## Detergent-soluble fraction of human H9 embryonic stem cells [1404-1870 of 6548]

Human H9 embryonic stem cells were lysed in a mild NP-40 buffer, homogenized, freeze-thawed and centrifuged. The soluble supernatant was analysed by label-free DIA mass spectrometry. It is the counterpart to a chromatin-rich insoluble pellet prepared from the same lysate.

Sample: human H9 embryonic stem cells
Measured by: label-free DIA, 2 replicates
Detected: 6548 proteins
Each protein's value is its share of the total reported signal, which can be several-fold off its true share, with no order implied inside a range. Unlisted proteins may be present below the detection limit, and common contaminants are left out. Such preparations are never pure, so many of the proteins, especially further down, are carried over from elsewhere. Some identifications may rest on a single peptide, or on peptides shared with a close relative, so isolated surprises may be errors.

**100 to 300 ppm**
AAMP [Q13685]: known location: cell membrane and cytoplasm
ACTL6A [O96019]: known location: nucleus
AK3 [Q9UIJ7]: known location: mitochondrion
AKR1E2 [Q96JD6]: known location: cytoplasm
ANXA11 [P50995]: known location: cytoplasm and melanosome
AP1B1 [Q10567]: known location: Golgi and cytoplasmic vesicle
AP1S2 [P56377]: known location: Golgi and cytoplasmic vesicle membrane
APOO [Q9BUR5]: known location: mitochondrion and secreted
ARG2 [P78540]: known location: mitochondrion
ARPC1A [Q92747]: known location: cytoplasm and cytoskeleton
ASMTL [O95671]
ASPH [Q12797]: known location: endoplasmic reticulum and sarcoplasmic reticulum membrane
ATL2 [Q8NHH9]: known location: endoplasmic reticulum
CCDC47 [Q96A33]: known location: endoplasmic reticulum and rough endoplasmic reticulum membrane
CD2AP [Q9Y5K6]: known location: cytoplasm and cytoskeleton
CDC5L [Q99459]: known location: nucleus and cytoplasm
CDH3 [P22223]: known location: cell membrane
CDKAL1 [Q5VV42]: known location: endoplasmic reticulum
CERS2 [Q96G23]: known location: endoplasmic reticulum
CKAP5 [Q14008]: known location: cytoplasm and cytoskeleton
COPS3 [Q9UNS2]: known location: cytoplasm and nucleus
CPOX [P36551]: known location: mitochondrion
CPSF7 [Q8N684]: known location: nucleus and cytoplasm
CRKL [P46109]
CYFIP1 [Q7L576]: known location: cytoplasm and perinuclear region
DCTN1 [Q14203]: known location: cytoplasm and cytoskeleton
DDX52 [Q9Y2R4]: known location: nucleus and nucleolus
DNAJC19 [Q96DA6]: known location: mitochondrion
DYNC1I2 [Q13409]: known location: cytoplasm and cytoskeleton
ECHDC1 [Q9NTX5]: known location: cytoplasm and cytosol
ELAC2 [Q9BQ52]: known location: mitochondrion and nucleus
EMC1 [Q8N766]: known location: endoplasmic reticulum
EPPK1 [P58107]: known location: cytoplasm and cytoskeleton
FAR1 [Q8WVX9]: known location: peroxisome
GMFB [P60983]
GNB2 [P62879]: known location: cytoplasm and perinuclear region
GNL3 [Q9BVP2]: known location: nucleus and nucleolus
H3C1/H3C15 [P68431]: known location: nucleus and chromosome
HARS1 [P12081]: known location: cytoplasm
HCCS [P53701]: known location: mitochondrion and membrane
HDGFL2 [Q7Z4V5]: known location: nucleus and cytoplasm
HK2 [P52789]: known location: mitochondrion and cytoplasm
HUWE1 [Q7Z6Z7]: known location: cytoplasm and nucleus
ISOC2 [Q96AB3]: known location: cytoplasm and nucleus
KRAS [P01116]: known location: cell membrane and endomembrane system
KYAT3 [Q6YP21]
LLPH [Q9BRT6]: known location: nucleus and nucleolus
LRPAP1 [P30533]: known location: rough endoplasmic reticulum lumen and endoplasmic reticulum
LSM6 [P62312]: known location: cytoplasm and nucleus
LYN [P07948]: known location: cell membrane and nucleus
MAN2A1 [Q16706]: known location: Golgi
MINDY3 [Q9H8M7]: known location: nucleus
MORF4L1 [Q9UBU8]: known location: nucleus
MRPL11 [Q9Y3B7]: known location: mitochondrion
MRPL14 [Q6P1L8]: known location: mitochondrion
MRPL23 [Q16540]: known location: mitochondrion
MRPL4 [Q9BYD3]: known location: mitochondrion
MRPL44 [Q9H9J2]: known location: mitochondrion
MRPS2 [Q9Y399]: known location: mitochondrion
MRPS35 [P82673]: known location: mitochondrion
MTA2 [O94776]: known location: nucleus
NCAPD2 [Q15021]: known location: nucleus and cytoplasm
NDUFA13 [Q9P0J0]: known location: mitochondrion and nucleus
NDUFB1 [O75438]: known location: mitochondrion
NDUFV1 [P49821]: known location: mitochondrion
NOSIP [Q9Y314]: known location: cytoplasm and nucleus
NT5DC2 [Q9H857]: known location: cytoplasm
NUP133 [Q8WUM0]: known location: nucleus and nuclear pore complex
NUP88 [Q99567]: known location: nucleus and nuclear pore complex
OTUB1 [Q96FW1]: known location: cytoplasm
PAPSS1 [O43252]
PDCD10 [Q9BUL8]: known location: cytoplasm and Golgi
PELP1 [Q8IZL8]: known location: nucleus and nucleolus
PFDN1 [O60925]
PGLS [O95336]: known location: cytoplasm
PHF5A [Q7RTV0]: known location: nucleus
PHKA2 [P46019]: known location: cell membrane
PLEC [Q15149]: known location: cytoplasm and cytoskeleton
PLOD1 [Q02809]: known location: rough endoplasmic reticulum membrane
PLXNA1 [Q9UIW2]: known location: cell membrane
POLR2A [P24928]: known location: nucleus and cytoplasm
POLR2B [P30876]: known location: nucleus
POP7 [O75817]: known location: nucleus and nucleolus
POU5F1 [Q01860]: known location: cytoplasm and nucleus
PRR36 [Q9H6K5]
RFC2 [P35250]: known location: nucleus
RFC5 [P40937]: known location: nucleus
SCRN1 [Q12765]: known location: cytoplasm
SEC31A [O94979]: known location: cytoplasm and cytoplasmic vesicle
SH3GL1 [Q99961]: known location: cytoplasm and early endosome membrane
SLC5A6 [Q9Y289]: known location: cell membrane and apical cell membrane
SLX9 [Q9NSI2]: known location: nucleus and nucleolus
SMARCB1 [Q12824]: known location: nucleus
SMARCD1 [Q96GM5]: known location: nucleus
SPARC [P09486]: known location: secreted and extracellular space
SRP19 [P09132]: known location: cytoplasm and nucleus
STRBP [Q96SI9]: known location: cytoplasm
SYAP1 [Q96A49]: known location: cytoplasm and perinuclear region
TAF15 [Q92804]: known location: nucleus and cytoplasm
TDP2 [O95551]: known location: nucleus and pml body
TMED4 [Q7Z7H5]: known location: endoplasmic reticulum
TP53I3 [Q53FA7]
TTYH3 [Q9C0H2]: known location: cell membrane
TXN2 [Q99757]: known location: mitochondrion
UBE2T [Q9NPD8]: known location: nucleus
UMPS [P11172]
USP10 [Q14694]: known location: cytoplasm and nucleus
UTP20 [O75691]: known location: nucleus and nucleolus
VBP1 [P61758]: known location: cytoplasm and nucleus
VKORC1L1 [Q8N0U8]: known location: endoplasmic reticulum
VPS26A [O75436]: known location: cytoplasm and endosome membrane
VPS29 [Q9UBQ0]: known location: cytoplasm and membrane
YES1 [P07947]: known location: cell membrane and cytoplasm
YME1L1 [Q96TA2]: known location: mitochondrion
ZC3HAV1 [Q7Z2W4]: known location: cytoplasm and nucleus
ZNF326 [Q5BKZ1]: known location: nucleus

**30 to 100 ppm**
AATF [Q9NY61]: known location: nucleus and nucleolus
ACACA [Q13085]: known location: cytoplasm and cytosol
ACAD8 [Q9UKU7]: known location: mitochondrion
ACOT13 [Q9NPJ3]: known location: cytoplasm and cytosol
ADISSP [Q9GZN8]: known location: secreted
AHCYL1 [O43865]: known location: endoplasmic reticulum and cytoplasm
AKR7A2 [O43488]: known location: mitochondrion and Golgi
ALDH16A1 [Q8IZ83]
ALDH4A1 [P30038]: known location: mitochondrion
ANXA3 [P12429]
AP2S1 [P53680]: known location: cell membrane and membrane
APP [P05067]: known location: cell membrane and membrane
ARF5 [P84085]: known location: Golgi and cytoplasm
ARHGAP1 [Q07960]: known location: cytoplasm
ARID1A [O14497]: known location: nucleus
ARL2 [P36404]: known location: mitochondrion and cytoplasm
ARL3 [P36405]: known location: Golgi and cytoplasm
ARPC1B [O15143]: known location: cytoplasm and cytoskeleton
ASAH1 [Q13510]: known location: lysosome and secreted
ASPSCR1 [Q9BZE9]: known location: endomembrane system and endoplasmic reticulum
ATOX1 [O00244]
ATP13A1 [Q9HD20]: known location: endoplasmic reticulum
ATP6V1C1 [P21283]: known location: cytoplasmic vesicle and secretory vesicle
BAG2 [O95816]
BAZ2B [Q9UIF8]: known location: nucleus
BCAM [P50895]: known location: cell membrane
BRD4 [O60885]: known location: nucleus and chromosome
BST2 [Q10589]: known location: Golgi and cell membrane
C19orf25 [Q9UFG5]
CAPNS1 [P04632]: known location: cytoplasm and cell membrane
CARM1 [Q86X55]: known location: nucleus and cytoplasm
CBL [P22681]: known location: cytoplasm and cell membrane
CD151 [P48509]: known location: cell membrane
CD2BP2 [O95400]: known location: cytoplasm and nucleus
CD320 [Q9NPF0]: known location: cell membrane
CDC123 [O75794]: known location: cytoplasm
CDIPT [O14735]: known location: endoplasmic reticulum and cell membrane
CHMP4B [Q9H444]: known location: cytoplasm and cytosol
CHP1 [Q99653]: known location: nucleus and cytoplasm
CIRBP [Q14011]: known location: nucleus and nucleoplasm
CLN6 [Q9NWW5]: known location: endoplasmic reticulum
CLPP [Q16740]: known location: mitochondrion
CLPTM1L [Q96KA5]: known location: endoplasmic reticulum
CNN1 [P51911]
CNPY3 [Q9BT09]: known location: endoplasmic reticulum
COPG2 [Q9UBF2]: known location: cytoplasm and cytosol
COPS4 [Q9BT78]: known location: cytoplasm and nucleus
COTL1 [Q14019]: known location: cytoplasm and cytoskeleton
COX20 [Q5RI15]: known location: mitochondrion
COX7A2L [O14548]: known location: mitochondrion
COX7C [P15954]: known location: mitochondrion
CPNE3 [O75131]: known location: nucleus and cytoplasm
CPSF1 [Q10570]: known location: nucleus and nucleoplasm
CPSF2 [Q9P2I0]: known location: nucleus
CRABP2 [P29373]: known location: cytoplasm and endoplasmic reticulum
CRTAP [O75718]: known location: secreted and extracellular space
CSTF3 [Q12996]: known location: nucleus
CTBP1 [Q13363]: known location: cytoplasm and nucleus
CTNNBL1 [Q8WYA6]: known location: nucleus and cytoplasm
CTR9 [Q6PD62]: known location: nucleus
CTU2 [Q2VPK5]: known location: cytoplasm
CUL3 [Q13618]: known location: nucleus and Golgi
CYBA [P13498]: known location: cell membrane
CYRIB [Q9NUQ9]: known location: membrane and mitochondrion
DAG1 [Q14118]: known location: secreted and extracellular space
DARS2 [Q6PI48]: known location: mitochondrion
DBNL [Q9UJU6]: known location: cytoplasm and cytoskeleton
DCXR [Q7Z4W1]: known location: membrane
DDX20 [Q9UHI6]: known location: cytoplasm and nucleus
DDX27 [Q96GQ7]: known location: nucleus and nucleolus
DDX50 [Q9BQ39]: known location: nucleus and nucleolus
DDX56 [Q9NY93]: known location: nucleus and nucleolus
DECR1 [Q16698]: known location: mitochondrion
DHX29 [Q7Z478]: known location: cytoplasm
DHX30 [Q7L2E3]: known location: cytoplasm and mitochondrion
DHX36 [Q9H2U1]: known location: nucleus and cytoplasm
DIMT1 [Q9UNQ2]: known location: nucleus and nucleoplasm
DKC1 [O60832]: known location: nucleus and nucleolus
DNAJC2 [Q99543]: known location: nucleus and cytoplasm
DNAJC7 [Q99615]: known location: cytoplasm and nucleus
DNASE2 [O00115]: known location: lysosome
DNM1L [O00429]: known location: cytoplasm and cytosol
DR1 [Q01658]: known location: nucleus
DSTN [P60981]
DYNC1LI1 [Q9Y6G9]: known location: cytoplasm and chromosome
ECI2 [O75521]: known location: mitochondrion and peroxisome
EHD1 [Q9H4M9]: known location: recycling endosome membrane and early endosome membrane
EIF2A [Q9BY44]
ELOF1 [P60002]: known location: nucleus and chromosome
EMC2 [Q15006]: known location: endoplasmic reticulum
EMC4 [Q5J8M3]: known location: endoplasmic reticulum
EMC7 [Q9NPA0]: known location: endoplasmic reticulum
EMC8 [O43402]: known location: endoplasmic reticulum
EML4 [Q9HC35]: known location: cytoplasm and cytoskeleton
EPN1 [Q9Y6I3]: known location: cytoplasm and cell membrane
ERBB2 [P04626]: known location: cell membrane and cell projection
ERO1A [Q96HE7]: known location: endoplasmic reticulum and Golgi
EXOC2 [Q96KP1]: known location: midbody and midbody ring
EXOSC6 [Q5RKV6]: known location: cytoplasm and nucleus
FABP3 [P05413]: known location: cytoplasm
FAF2 [Q96CS3]: known location: cytoplasm and lipid droplet
FAM98B [Q52LJ0]: known location: nucleus and cytoplasm
FBXO2 [Q9UK22]: known location: cytoplasm and microsome membrane
FCF1 [Q9Y324]: known location: nucleus and nucleolus
FDXR [P22570]: known location: mitochondrion
FERMT2 [Q96AC1]: known location: cytoplasm and cell cortex
FIP1L1 [Q6UN15]: known location: nucleus
FIS1 [Q9Y3D6]: known location: mitochondrion and peroxisome
FLOT1 [O75955]: known location: cell membrane and endosome
FLOT2 [Q14254]: known location: cell membrane and membrane
G6PD [P11413]: known location: cytoplasm and cytosol
GADD45GIP1 [Q8TAE8]: known location: mitochondrion and nucleus
GATAD2A [Q86YP4]: known location: nucleus and chromosome
GIGYF2 [Q6Y7W6]
GLA [P06280]: known location: lysosome
GLB1 [P16278]: known location: lysosome and cytoplasm
GLS [O94925]: known location: mitochondrion and cytoplasm
GLUL [P15104]: known location: cytoplasm and cytosol
GM2A [P17900]: known location: lysosome
GORASP2 [Q9H8Y8]: known location: Golgi and endoplasmic reticulum
GPD2 [P43304]: known location: mitochondrion
GPT2 [Q8TD30]
GTF2E1 [P29083]: known location: nucleus
GTF2F1 [P35269]: known location: nucleus
GTPBP4 [Q9BZE4]: known location: nucleus and nucleolus
HELLS [Q9NRZ9]: known location: nucleus
HGS [O14964]: known location: cytoplasm and early endosome membrane
HIBCH [Q6NVY1]: known location: mitochondrion
HSPA14 [Q0VDF9]: known location: cytoplasm and cytosol
IDE [P14735]: known location: cytoplasm and cytosol
IGFBP2 [P18065]: known location: secreted
IMPA1 [P29218]: known location: cytoplasm
IQGAP2 [Q13576]
ISCA2 [Q86U28]: known location: mitochondrion
ISOC1 [Q96CN7]
IVD [P26440]: known location: mitochondrion
KIF11 [P52732]: known location: cytoplasm and cytoskeleton
KIF13B [Q9NQT8]: known location: cytoplasm and cytoskeleton
KIF1A [Q12756]: known location: cytoplasm and cytoskeleton
KIF22 [Q14807]: known location: nucleus and cytoplasm
KLHDC7A [Q5VTJ3]: known location: membrane
KNOP1 [Q1ED39]: known location: nucleus and nucleolus
L1RE1 [Q9UN81]: known location: nucleus and nucleolus
LARS2 [Q15031]: known location: mitochondrion
LCK [P06239]: known location: cell membrane and cytoplasm
LIG1 [P18858]: known location: nucleus
LIMA1 [Q9UHB6]: known location: cytoplasm and cell junction
LRP1 [Q07954]: known location: cell membrane and membrane
LRRC40 [Q9H9A6]
LSR [Q86X29]: known location: cell membrane and cell junction
LUC7L3 [O95232]: known location: nucleus
M6PR [P20645]: known location: lysosome
MACROD1 [Q9BQ69]: known location: nucleus
MAD2L1 [Q13257]: known location: nucleus and chromosome
MAK16 [Q9BXY0]: known location: nucleus and nucleolus
MANBA [O00462]: known location: lysosome
MAP2K2 [P36507]: known location: cytoplasm and membrane
MAPK1 [P28482]: known location: cytoplasm and cytoskeleton
MBD3 [O95983]: known location: nucleus and chromosome
MIS12 [Q9H081]: known location: chromosome and centromere
MLLT11 [Q13015]: known location: nucleus and cytoplasm
MRE11 [P49959]: known location: nucleus and chromosome
MRFAP1 [Q9Y605]: known location: nucleus and cytoplasm
MRPL18 [Q9H0U6]: known location: mitochondrion
MRPL21 [Q7Z2W9]: known location: mitochondrion
MRPL28 [Q13084]: known location: mitochondrion
MRPL32 [Q9BYC8]: known location: mitochondrion
MRPL37 [Q9BZE1]: known location: mitochondrion
MRPL41 [Q8IXM3]: known location: mitochondrion
MRPL43 [Q8N983]: known location: mitochondrion
MRPL47 [Q9HD33]: known location: mitochondrion
MRPL48 [Q96GC5]: known location: mitochondrion
MRPL54 [Q6P161]: known location: mitochondrion
MRPL57 [Q9BQC6]: known location: mitochondrion
MRPL58 [Q14197]: known location: mitochondrion
MRPS12 [O15235]: known location: mitochondrion
MRPS18A [Q9NVS2]: known location: mitochondrion
MRPS18B [Q9Y676]: known location: mitochondrion
MRPS30 [Q9NP92]: known location: mitochondrion
MRPS31 [Q92665]: known location: mitochondrion
MRPS34 [P82930]: known location: mitochondrion
MRPS6 [P82932]: known location: mitochondrion
MRRF [Q96E11]: known location: mitochondrion
MTDH [Q86UE4]: known location: endoplasmic reticulum and nucleus
MTX1 [Q13505]: known location: membrane and mitochondrion
NAA10 [P41227]: known location: cytoplasm and nucleus
NAA16 [Q6N069]
NAA50 [Q9GZZ1]: known location: cytoplasm and nucleus
NANS [Q9NR45]
NAXE [Q8NCW5]: known location: mitochondrion and secreted
NDUFA6 [P56556]: known location: mitochondrion
NDUFC2 [O95298]: known location: mitochondrion
NECTIN2 [Q92692]: known location: cell membrane
NOL6 [Q9H6R4]: known location: nucleus and nucleolus
NPC1 [O15118]: known location: late endosome membrane and lysosome
NSF [P46459]: known location: cytoplasm
NUDT10 [Q8NFP7]: known location: cytoplasm
NUDT5 [Q9UKK9]: known location: nucleus
NUP153 [P49790]: known location: nucleus and nuclear pore complex
NUP214 [P35658]: known location: nucleus and nuclear pore complex
NUP43 [Q8NFH3]: known location: chromosome and centromere
NUP50 [Q9UKX7]: known location: nucleus and nuclear pore complex
NUP85 [Q9BW27]: known location: nucleus and nuclear pore complex
NUP98 [P52948]: known location: nucleus and nuclear pore complex
OGA [O60502]: known location: nucleus and cytoplasm
OSBP [P22059]: known location: cytoplasm and cytosol
PAIP1 [Q9H074]: known location: cytoplasm
PALS2 [Q9NZW5]: known location: membrane
PBDC1 [Q9BVG4]
PCDH1 [Q08174]: known location: cell junction and cell membrane
PCNP [Q8WW12]: known location: nucleus
PCYOX1 [Q9UHG3]: known location: lysosome
PDCD6 [O75340]: known location: endoplasmic reticulum and cytoplasmic vesicle
PDLIM7 [Q9NR12]: known location: cytoplasm and cytoskeleton
PFKM [P08237]: known location: cytoplasm
PGM1 [P36871]: known location: cytoplasm
PIN4 [Q9Y237]: known location: nucleus and nucleolus
PITPNB [P48739]: known location: Golgi and endoplasmic reticulum
PKN1 [Q16512]: known location: cytoplasm and nucleus
PLBD2 [Q8NHP8]: known location: lysosome
PLK1 [P53350]: known location: nucleus and chromosome
PNN [Q9H307]: known location: nucleus and cell junction
POLD1 [P28340]: known location: nucleus
POLDIP2 [Q9Y2S7]: known location: mitochondrion and nucleus
POLDIP3 [Q9BY77]: known location: nucleus and cytoplasm
POLR1D [P0DPB6]: known location: nucleus and nucleolus
POLR1G [O15446]: known location: nucleus and nucleolus
POLR2E [P19388]: known location: nucleus and nucleolus
POLR2I [P36954]: known location: nucleus and nucleolus
POLR3G [O15318]: known location: nucleus and cytoplasm
PPAN [Q9NQ55]: known location: nucleus and nucleolus
PPIG [Q13427]: known location: nucleus
PPIH [O43447]: known location: nucleus and cytoplasm
PPP1R14B [Q96C90]: known location: cytoplasm
PPP2R2A [P63151]
PPP2R5D [Q14738]: known location: cytoplasm and nucleus
PPP6R3 [Q5H9R7]: known location: cytoplasm and nucleus
PRCP [P42785]: known location: lysosome
PREP [P48147]: known location: cytoplasm
PRIM2 [P49643]
PRKAR2A [P13861]: known location: cytoplasm and cell membrane
PRPF38A [Q8NAV1]: known location: nucleus
PRRC2C [Q9Y520]: known location: cytoplasm and stress granule
PRXL2A [Q9BRX8]: known location: cytoplasm and secreted
PSMB3 [P49720]: known location: cytoplasm and nucleus
PTDSS2 [Q9BVG9]: known location: endoplasmic reticulum
PTK7 [Q13308]: known location: membrane and cell junction
PTRH2 [Q9Y3E5]: known location: mitochondrion
PYCARD [Q9ULZ3]: known location: cytoplasm and inflammasome
PYGB [P11216]
QPRT [Q15274]
RAB1B [Q9H0U4]: known location: cytoplasm and membrane
RAB35 [Q15286]: known location: cell membrane and membrane
RAB3B [P20337]: known location: cell membrane and Golgi
RAB3D [O95716]: known location: cell membrane
RAD50 [Q92878]: known location: nucleus and chromosome
RAE1 [P78406]: known location: cytoplasm and nucleus
RAP1GDS1 [P52306]: known location: cytoplasm and cytosol
REXO2 [Q9Y3B8]: known location: mitochondrion and cytoplasm
RFC4 [P35249]: known location: nucleus
RGPD4 [Q7Z3J3]
RHOT2 [Q8IXI1]: known location: mitochondrion
RNF2 [Q99496]: known location: nucleus and cytoplasm
RNPEP [Q9H4A4]: known location: secreted
RPL22L1 [Q6P5R6]
RRP12 [Q5JTH9]: known location: nucleus and nucleolus
RRP15 [Q9Y3B9]
SALL4 [Q9UJQ4]: known location: cytoplasm and nucleus
SAMHD1 [Q9Y3Z3]: known location: nucleus and chromosome
SART1 [O43290]: known location: nucleus
SART3 [Q15020]: known location: nucleus and nucleoplasm
SCAF8 [Q9UPN6]: known location: nucleus
SCAMP3 [O14828]: known location: membrane
SCO1 [O75880]: known location: mitochondrion
SCOC [Q9UIL1]: known location: Golgi and cytoplasm
SDF2 [Q99470]: known location: secreted
SDF2L1 [Q9HCN8]: known location: endoplasmic reticulum
SEC23A [Q15436]: known location: cytoplasmic vesicle and copii-coated vesicle membrane
SEC23IP [Q9Y6Y8]: known location: cytoplasmic vesicle and copii-coated vesicle membrane
SEC24C [P53992]: known location: cytoplasmic vesicle and copii-coated vesicle membrane
SELENOH [Q8IZQ5]
SFT2D3 [Q587I9]: known location: membrane
SGPL1 [O95470]: known location: endoplasmic reticulum
SH3BGRL [O75368]: known location: cytoplasm and cytosol
SHPRH [Q149N8]
SIN3A [Q96ST3]: known location: nucleus and nucleolus
SLC25A22 [Q9H936]: known location: mitochondrion
SLC25A24 [Q6NUK1]: known location: mitochondrion
SLC39A14 [Q15043]: known location: cell membrane and apical cell membrane
SLC44A1 [Q8WWI5]: known location: cell membrane and mitochondrion
SLTM [Q9NWH9]: known location: nucleus
SMAP1 [Q8IYB5]: known location: cell membrane
SMC1A [Q14683]: known location: nucleus and chromosome
SMC2 [O95347]: known location: nucleus and cytoplasm
SMC3 [Q9UQE7]: known location: nucleus and chromosome
SMU1 [Q2TAY7]: known location: cytoplasm and nucleus
SNAP23 [O00161]: known location: cell membrane and synapse
SNX27 [Q96L92]: known location: early endosome membrane and cytoplasm
SNX5 [Q9Y5X3]: known location: endosome and early endosome
SORL1 [Q92673]: known location: Golgi and endosome membrane
SPINT1 [O43278]: known location: secreted and cytoplasm
SQSTM1 [Q13501]: known location: cytoplasmic vesicle and autophagosome
SRP54 [P61011]: known location: nucleus and cytoplasm
SRPK1 [Q96SB4]: known location: cytoplasm and nucleus
SRPRA [P08240]: known location: endoplasmic reticulum
SRSF8 [Q9BRL6]: known location: nucleus
SSRP1 [Q08945]: known location: nucleus and nucleolus
STAT1 [P42224]: known location: cytoplasm and nucleus
STMN2 [Q93045]: known location: cytoplasm and perinuclear region
STUB1 [Q9UNE7]: known location: cytoplasm and nucleus
SUCLG1 [P53597]: known location: mitochondrion
SUPT16H [Q9Y5B9]: known location: nucleus and chromosome
SUPT6H [Q7KZ85]: known location: nucleus
TBC1D15 [Q8TC07]: known location: cytoplasm
TBCB [Q99426]: known location: cytoplasm and cytoskeleton
TEX10 [Q9NXF1]: known location: nucleus and nucleoplasm
THOC6 [Q86W42]: known location: nucleus
THYN1 [Q9P016]: known location: nucleus
TIGAR [Q9NQ88]: known location: cytoplasm and nucleus
TJP1 [Q07157]: known location: cell membrane and cell junction
TMEM214 [Q6NUQ4]: known location: endoplasmic reticulum
TMEM43 [Q9BTV4]: known location: endoplasmic reticulum and nucleus
TMEM87A [Q8NBN3]: known location: cell membrane and Golgi
TOMM34 [Q15785]: known location: cytoplasm and mitochondrion
TOMM5 [Q8N4H5]: known location: mitochondrion
TP53BP1 [Q12888]: known location: nucleus and chromosome
TRAF2 [Q12933]: known location: cytoplasm
TRAM1 [Q15629]: known location: endoplasmic reticulum
TRAPPC3 [O43617]: known location: Golgi and endoplasmic reticulum
TRIP6 [Q15654]: known location: cytoplasm and cytoskeleton
TSN [Q15631]: known location: cytoplasm and nucleus
TUBG1 [P23258]: known location: cytoplasm and cytoskeleton
UBE2C [O00762]
UBE2G1 [P62253]
UBFD1 [O14562]
UBLCP1 [Q8WVY7]: known location: nucleus
UBXN7 [O94888]: known location: nucleus
UFD1 [Q92890]: known location: nucleus and cytoplasm
UNC45A [Q9H3U1]: known location: cytoplasm and perinuclear region
USP17L3/USP17L5/USP17L15/… [A6NCW0]: known location: nucleus and endoplasmic reticulum
UTP14A [Q9BVJ6]: known location: nucleus and nucleolus
VKORC1 [Q9BQB6]: known location: endoplasmic reticulum
VRTN [Q9H8Y1]: known location: nucleus
WBP11 [Q9Y2W2]: known location: nucleus and cytoplasm
WDHD1 [O75717]: known location: nucleus and nucleoplasm
XPNPEP1 [Q9NQW7]: known location: cytoplasm and cytosol
YAP1 [P46937]: known location: cytoplasm and nucleus
YARS2 [Q9Y2Z4]: known location: mitochondrion
ZNRD2 [O60232]: known location: cytoplasm
ZPR1 [O75312]: known location: nucleus and nucleolus
ZW10 [O43264]: known location: cytoplasm and endoplasmic reticulum